# RAB12, Uncharacterized protein, Gallus gallus [A0A1D5P8F7]

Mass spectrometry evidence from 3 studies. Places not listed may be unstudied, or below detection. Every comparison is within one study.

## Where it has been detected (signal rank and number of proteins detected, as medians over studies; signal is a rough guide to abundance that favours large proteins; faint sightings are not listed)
brain — #1800 of 6300 (1 study)
chondrogenic micromass culture — #3000 of 5900 (1 study)
bursa of Fabricius (Gallus gallus with Reticuloendotheliosis virus) — #3400 of 5600 (1 study)

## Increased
chondrogenic micromass cultures from chicken embryonic limb bud chondroprogenitor cells; day 15 vs day 1 of chondrogenic culture: 1.6x (n=3)
chondrogenic micromass cultures from chicken embryonic limb bud chondroprogenitor cells; day 6 vs day 1 of chondrogenic culture: 1.8x (n=3)